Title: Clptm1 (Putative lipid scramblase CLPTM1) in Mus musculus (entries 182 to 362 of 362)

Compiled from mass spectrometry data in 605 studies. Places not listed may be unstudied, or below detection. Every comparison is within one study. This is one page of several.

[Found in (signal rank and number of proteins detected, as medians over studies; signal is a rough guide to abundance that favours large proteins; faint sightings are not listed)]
* gastruloids: rank 2200 of 5000 (1 study)
* BMA3.1A7 cells: rank 2300 of 5500 (1 study)
* splenic red pulp macrophages: rank 2500 of 6400 (1 study)
* visceral adipose tissue: rank 3000 of 8700 (1 study)
* natural killer cells: rank 2200 of 4600 (2 studies, 1800 to 2500)
* soleus muscle: rank 2200 of 4900 (4 studies, 880 to 2500)
* AML cells: rank 2400 of 5600 (1 study)
* colon: rank 2100 of 4400 (8 studies, middle half 2000 to 2400)
* heart infarct border zone: rank 1700 of 2900 (1 study)
* Hoxb8 progenitor cells: rank 2200 of 4800 (1 study)
* Hoxb8-derived neutrophils: rank 2000 of 3900 (1 study)
* NSC-34 cells: rank 2600 of 6300 (1 study)
* B cells: rank 2700 of 6800 (2 studies, 2600 to 2800)
* lung adenocarcinoma cells: rank 2400 of 5500 (1 study)
* corpus callosum: rank 2400 of 5100 (2 studies, 2200 to 2500)
* stomach: rank 2900 of 7700 (3 studies, 2500 to 3900)
* RAW264.7 cells: rank 2400 of 5300 (3 studies, 1400 to 3000)
* Hoxb8-FL cells: rank 1700 of 2600 (1 study)
* thalamus: rank 3200 of 8800 (1 study)
* anterior presomitic mesoderm: rank 2900 of 7500 (1 study)
* liver sinusoidal endothelial cells: rank 2700 of 6500 (1 study)
* Th17 cells: rank 2600 of 6000 (1 study)
* heart left ventricle: rank 2300 of 4600 (4 studies, 900 to 2900)
* somites: rank 3000 of 7500 (1 study)
* Hepa 1-6 cells: rank 2700 of 6100 (2 studies, 2400 to 3100)
* γδT17 cells: rank 2700 of 6100 (1 study)
* naive CD4+ T cells: rank 2200 of 4200 (2 studies, 2200 to 2300)
* Pfa1 embryonic fibroblasts: rank 1800 of 2800 (1 study)
* mesangial cells: rank 2100 of 3500 (1 study)
* spermatocytes: rank 2900 of 7000 (1 study)
* Paneth cells (Mus musculus with Salmonella enterica): rank 2400 of 4600 (1 study)
* thoracic aorta: rank 3100 of 7900 (1 study)
* LLC cells: rank 2600 of 5500 (1 study)
* LM3 cells: rank 2700 of 5800 (1 study)
* ML-1 cells: rank 3000 of 7000 (1 study)
* Pfa1 cells: rank 2300 of 4100 (1 study)
* nucleus accumbens: rank 2700 of 5400 (1 study)
* cerebellum: rank 2800 of 6000 (7 studies, 1800 to 3300)
* frontal cortex: rank 2700 of 5400 (2 studies, 2400 to 3000)
* spermatogonia: rank 2900 of 5900 (2 studies, 2800 to 3000)
* morula: rank 2500 of 4300 (2 studies, 1900 to 3000)
* hippocampal graft (Homo sapiens with Mus musculus): rank 3300 of 7600 (1 study)
* back skin: rank 2300 of 3600 (1 study)
* naive CD8+ T cells: rank 2600 of 4700 (2 studies)
* bone marrow: rank 3300 of 7600 (2 studies, 3100 to 3500)
* hippocampal CA pyramidal cell layer: rank 2300 of 3800 (1 study)
* cortical GFP-negative cells: rank 2400 of 3900 (2 studies, 2100 to 2700)
* subcutaneous white adipose tissue: rank 3000 of 6100 (3 studies, 2500 to 3400)
* reprogrammed hepatocytes: rank 2400 of 3800 (1 study)
* thymus: rank 3400 of 7900 (2 studies, 3000 to 3900)
* peritoneal exudate cells: rank 2700 of 4700 (1 study)
* T-cell blasts: rank 2500 of 4100 (1 study)
* diaphragm: rank 3100 of 6100 (1 study)
* Ba/F3 cells: rank 3000 of 5700 (1 study)
* preMegE bone marrow progenitors: rank 2600 of 4200 (1 study)
* colon (Mus musculus with Citrobacter rodentium): rank 2800 of 4700 (1 study)
* embryonic cerebral cortex: rank 3200 of 6200 (2 studies, 2800 to 3500)
* midbrain: rank 2900 of 5100 (1 study)
* bone marrow pro/pre-B cells: rank 2600 of 4200 (1 study)
* T cells: rank 3400 of 6800 (2 studies, 3200 to 3600)
* lymph node T cells: rank 3400 of 7000 (1 study)
* inhibitory forebrain neurons: rank 2600 of 3800 (1 study)
* spleen B cells: rank 3200 of 5900 (2 studies, 3200 to 3300)
* mast cells: rank 3400 of 6600 (1 study)
* small cell lung cancer cells: rank 3200 of 5700 (1 study)
* dentate gyrus: rank 3000 of 4700 (1 study)
* neuroblastoma tumor: rank 4100 of 8200 (2 studies, 3700 to 4400)
* marginal zone B cells: rank 3100 of 4900 (1 study)
* splenic marginal zone B cells: rank 3200 of 4900 (1 study)
* round spermatids: rank 3500 of 6100 (2 studies, 3300 to 3800)
* activated splenocytes: rank 3300 of 5000 (1 study)
* neocortex: rank 3300 of 5100 (1 study)
* gonadal adipose tissue: rank 3700 of 6400 (1 study)
* pluripotent stem cells: rank 3900 of 7000 (1 study)
* large intestine: rank 4600 of 7300 (1 study)

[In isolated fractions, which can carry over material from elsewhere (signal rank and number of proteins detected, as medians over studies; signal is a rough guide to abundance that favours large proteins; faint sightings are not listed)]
* brain, extracellular vesicles: rank 340 of 3700 (1 study)
* intestine, integral membranes: rank 310 of 1900 (1 study)
* kidney, integral membranes: rank 300 of 1700 (1 study)
* embryonic stem cells, cell surface: rank 280 of 1000 (1 study)
* mesothelial cells, membranes: rank 720 of 6000 (1 study)
* lung, extracellular vesicles: rank 560 of 3600 (1 study)
* bone marrow, membranes: rank 880 of 8500 (1 study)
* embryonic fibroblasts, membranes: rank 620 of 3700 (1 study)
* small intestinal epithelial cells, membranes: rank 830 of 6400 (1 study)
* bone marrow-derived dendritic cells, phagosomes: rank 540 of 2300 (1 study)
* brain, membranes: rank 750 of 4300 (2 studies, 510 to 1000)
* J774 macrophages, light membranes: rank 680 of 3100 (1 study)
* cortical neurons, membranes: rank 580 of 1900 (1 study)
* hepatic stellate cells, membranes: rank 850 of 3900 (1 study)
* cerebral cortex, synaptosomes: rank 1300 of 8100 (1 study)
* hippocampus, synaptosomes: rank 1300 of 8100 (1 study)
* frontal cortex, synaptosomes: rank 870 of 3000 (1 study)
* cortical neuron soma, soma: rank 1200 of 5800 (1 study)
* GT1-7 cells, light organelle pellet: rank 990 of 3500 (1 study)
* primary myoblasts, cytoplasm: rank 1100 of 3800 (1 study)
* cerebral cortex, cytosol: rank 1700 of 8200 (1 study)
* liver, cytoplasm: rank 1600 of 6600 (1 study)
* cortical neuron neurites, neurites: rank 1300 of 4500 (1 study)
* cerebral cortex, synaptoneurosomes: rank 1900 of 8600 (1 study)
* hippocampus, cytosol: rank 1800 of 7800 (1 study)
* brain microvessels, microvascular fragments: rank 2700 of 9100 (1 study)

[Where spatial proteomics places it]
* endoplasmic reticulum: cortical neurons, primary neurons
* endoplasmic reticulum and golgi apparatus: E14TG2a cells

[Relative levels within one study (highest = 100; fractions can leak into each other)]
* podocytes 100, glomerular endothelial cells 79, mesangial cells 48
* kidney 100, lung 54, thymus 29
* MII oocytes 100, late 1-cell embryo 86, blastocyst 81, late 2-cell embryo 55, down to morula 28
* cultured microglia 100, microglia 54, BV-2 cells 45
* sciatic nerve 100, dorsal root ganglion 97, dorsal spinal cord 62, paw skin 46
* fractions of neural stem cells: whole 100, nucleus 86, cytosol 25
* fractions of 4T1 cells: motile vesicles 100, blebbisomes 68, 2800 g pellet 25, large extracellular vesicles 11, down to small extracellular vesicles 3

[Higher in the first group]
* high-fat diet vs normal chow diet, in aorta arch of adult male Ldlr-/- mice: 3.3x (n=5)
* LPS + IL-4 stimulation vs naive, in primary B cells from mouse lymph nodes, activated in culture: 3.3x (n=3)
* activated vs naive, in primary B cells from mouse lymph nodes: 2x (n=3)
* LPS and IL-4 (24 h) vs naive, in CD19+ B cells sorted from lymph nodes of adult C57BL/6 mice: 2.7x (n=3)
* anti-CD40 (40 h) vs naive, in B cells purified from lymph nodes of adult C57BL/6 mice: 1.7x (n=3)
* anti-CD40 + IL-4 (40 h) vs naive, in B cells purified from lymph nodes of adult C57BL/6 mice: 2.6x (n=3)
* anti-IgM (40 h) vs naive, in B cells purified from lymph nodes of adult C57BL/6 mice: 3x (n=3)
* anti-IgM + anti-CD40 (40 h) vs naive, in B cells purified from lymph nodes of adult C57BL/6 mice: 2.7x (n=3); this study has 2 more such comparisons
* leukemia with heterozygous mutant IL7R vs control pro/pre-B cells, in sorted CD45-intermediate B220-intermediate IgM-negative pro- and pre-B cell precursors from bone marrow of mice: 1.5x (n=3)
* CD3/CD28 activation for 24 h vs non-stimulated, empty vector, in primary CD4+ T cells from mice transduced with an empty vector: 2.3x (n=4)
* CD3/CD28 activation for 48 h vs non-stimulated, empty vector, in primary CD4+ T cells from mice transduced with an empty vector: 2.9x (n=4)
* Ant2 knockout vs wild type, in CD8 T cells from spleen of mice: quantified only in Ant2 knockout (n=5)
* CD3/CD28 stimulation for 48 h vs not stimulated, Foxk1 knockout, in CD8+ T cells from wild-type mice: 2.1x (n=4)
* wild-type C. rodentium-attached cells (6 dpi) vs uninfected, in EpCAM+ colonic epithelial cells sorted from distal colon of C57BL/6 mice: 1.4x (n=3)
* CRM12 C. rodentium-attached cells (6 dpi) vs uninfected, in EpCAM+ colonic epithelial cells sorted from distal colon of C57BL/6 mice: 1.6x (n=3)
* CYLD-deficient vs wild-type, day 3 of reprogramming, in mouse embryonic fibroblasts and early iPSC colonies during reprogramming with Yamanaka factors: 1.8x (n=3)
* CYLD-deficient vs wild-type, day 4 of reprogramming, in mouse embryonic fibroblasts and early iPSC colonies during reprogramming with Yamanaka factors: 1.7x (n=3)
* serum/LIF steady state vs 2iL ground state, in mouse E14Tg2a embryonic stem cells: 1.6x (n=3)
* 2iL to serum/LIF for 1 day vs 2iL, in mouse E14Tg2a embryonic stem cells: 1.7x (n=3)
* 2iL to serum/LIF for 3 days vs 2iL, in mouse E14Tg2a embryonic stem cells: 1.7x (n=3)
* 4 weeks high-fat diet then 4 weeks chow vs 8 weeks regular chow, in epididymal visceral white adipose tissue of mice: quantified only in HFD then chow (n=5)
* 48 h vs 0 h, in mouse embryonic stem cell-derived gastruloids: 1.7x (n=3)
* 72 h vs 0 h, in mouse embryonic stem cell-derived gastruloids: 1.7x (n=3)
* 96 h vs 0 h, in mouse embryonic stem cell-derived gastruloids: 1.7x (n=3)
* wild-type Citrobacter rodentium infection vs uninfected, in intestinal epithelial cells isolated from the colon of mice: 1.3x (n=2)
* AML1-ETO-driven vs MLL-AF9-driven leukemia, in leukemia stem cell-enriched GFP+Kit+ bone marrow cells from mice transplanted with LSK cells transduced with an oncogene: 1.6x (n=4)
* DEN-induced tumor vs saline-treated liver, in mitochondria isolated from liver of adult C3H/HeJ mice: 2.1x (n=8)
* DEN-induced tumor vs nontumor tissue of DEN-treated mice, in mitochondria isolated from liver of adult C3H/HeJ mice: 1.8x (n=9)
* SEKI melanoma xenograft cachexia vs tumour-free controls, females, in liver of BALB/c nude mice: 1.3x (n=2)
* SEKI melanoma xenograft cachexia vs tumour-free controls, males, in liver of BALB/c nude mice: 1.4x (n=2)
* bleomycin vs saline, in Vcan heterozygous mice, in lung tissue of mice: 1.9x (n=3)
* 24 h activation with anti-CD3/CD28 vs resting, young mice, in naive CD4+ T cells purified from spleens of mice: 6.6x (n=3)
* E15.5 vs E14, in neocortex lysate of CD-1 mice: 1.6x (n=3)
* postnatal day 5 vs day 2, in oocytes isolated from mouse ovaries: 1.6x (n=6)
* 24 h 2D culture of primary hepatocytes vs whole liver, in primary hepatocytes isolated from liver of adult male C57BL/6NTac mice and 2D-cultured vs liver of adult male C57BL/6NTac mice: 1.8x (n=8)
* ERK inhibitor (24 h) vs DMSO, in primary myoblasts isolated from mouse gastrocnemius muscle and expanded in culture: 1.6x (n=3)
* zygotene vs leptotene spermatocytes, in sorted male germ cells from mouse testis: 2x (n=3)
* glutamatergic neuron-specific Fbxo7 knockout vs wild type, in synaptic membrane fraction from striatum of mice: 1.5x (n=3)
* hypoxia vs normoxia, wild type, in murine T cells: 1.6x (n=4)
* young plasma sEV injection vs PBS injection, in testis of 21-month-old male C57BL/6J mice: 1.5x (n=4)

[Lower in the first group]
* TLR9 ligand added vs none, in wild-type B cells stimulated with anti-IgM and anti-CD40, in splenic CD23+ B cells from mice, purified and stimulated in vitro: 1.7x (n=4)
* TLR9 ligand added vs none, in Rock1 knockout B cells stimulated with anti-IgM and anti-CD40, in splenic CD23+ B cells from mice, purified and stimulated in vitro: 1.7x (n=4)
* quizartinib (24 h) vs untreated, in mouse Ba/F3 cells expressing FLT3-ITD with the insertion in the juxtamembrane domain: 1.8x (n=4)
* CPT1 inhibitor vs none, both under mTOR inhibitor for 2 days, in single pre-implantation mouse embryos: 2x (n=5)
* day 3 vs day 0 of reprogramming, wild-type, in mouse embryonic fibroblasts and early iPSC colonies during reprogramming with Yamanaka factors: 2.1x (n=3)
* heterozygous Chchd10 mutant knock-in vs wild type, in heart tissue of mice: 2x (n=4)
* unilateral ureteral obstruction vs sham operation, in kidney of adult mice: 2.8x (n=5)
* Slc33a1 knockout with empty vector vs Slc33a1 cDNA add-back, in Slc33a1 knockout KPK mouse lung cancer cells: 1.4x (n=3)
* Ndufs4 knockout vs non-targeting control, in allograft tumors of mouse melanoma cells grown in C57BL/6 mice: 1.4x (n=4)
* rd10 (vehicle-treated) vs normal C57BL/6J, in neural retina of mice at postnatal day 18: 2.3x (n=4)
* valinomycin with oleic acid vs valinomycin alone, in mouse NIH-3T3 fibroblasts: quantified only in Valinomycin (n=3)
* 14-week-old vs 4-week-old females, in sciatic nerve of C57BL/6J mice: 1.6x (n=3)

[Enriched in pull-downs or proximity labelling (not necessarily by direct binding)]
* astrocyte TurboID endfoot pull-down vs tdTomato control pull-down, both LPS-injected, in streptavidin pull-downs of biotinylated proteins from isolated cortical blood vessels of adult mice with astrocyte-specific AAV expression: quantified only in TurboID LPS (n=3)
* photocatalyst CAT-S labeling vs no-catalyst control, in streptavidin pull-downs of mitochondrial proximity-labeled proteins from dissociated kidney cells of healthy C57BL/6 mice: 2.7x (n=3)
* biotin added vs no biotin, after yeast cell uptake, in streptavidin pull-downs from mouse MuTuDC dendritic cells expressing TurboID-IRAP: quantified only in with biotin (n=4)

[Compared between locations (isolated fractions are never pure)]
* MoVes vs small EVs, in extracellular vesicles from mouse 4T1 breast cancer cells: 40x higher (n=3)
* MoVes vs large EVs, in extracellular vesicles from mouse 4T1 breast cancer cells: 7.3x higher (n=3)
* brain capillary fraction vs whole brain lysate, in Mus musculus: 1.7x higher (n=4)
* cerebellum vs hippocampus, males, in Mus musculus synaptic membranes: 1.7x lower (n=4)
* cTECs vs mTECs, in Mus musculus: 1.4x lower (n=3)
* dorsal spinal cord vs dorsal root ganglia, in Mus musculus: 1.6x lower (n=6)
* kidney vs brain, in Mus musculus: 1.4x higher (n=2)
* lung vs kidney, in Mus musculus: 1.8x lower (n=3)
* mesangial cells vs endothelial cells, in Mus musculus: 1.6x lower (n=5)
* nucleus vs cytosol, in mouse neural stem cells: 3.2x higher (n=4)
* preCFU-E vs preMegE, both wild type, in Mus musculus: 2x higher (n=3)
* outer nuclear layer vs photoreceptor segments, in control mice, in Mus musculus: 1.9x higher (n=6)
* epithelial cell-enriched fraction vs whole jejunum tissue, in Mus musculus: 1.5x higher (n=9)
* TIS vs parental cell lysate, in Mus musculus T-cell blasts: 7.5x higher (n=3)

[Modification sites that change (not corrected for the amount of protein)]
* S461 phosphorylation (Q8VBZ3): human ULK1 re-expression vs vector control, both starved in HBSS, in ULK1/ULK2 double knockout mouse embryonic fibroblasts: 13x higher (n=5)